# bbox1 butyrobetaine (gamma), 2-oxoglutarate dioxygenase 1 (gamma-butyrobetaine hydroxylase) in Danio rerio [ENSDARP00000104888]

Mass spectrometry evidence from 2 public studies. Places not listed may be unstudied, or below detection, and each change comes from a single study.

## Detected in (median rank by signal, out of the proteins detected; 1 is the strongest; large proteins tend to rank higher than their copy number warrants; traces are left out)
- ventricle | rank 1200 of 5000 (1 study)
- atrium | rank 1800 of 5300 (1 study)
- liver | rank 2700 of 5200 (1 study)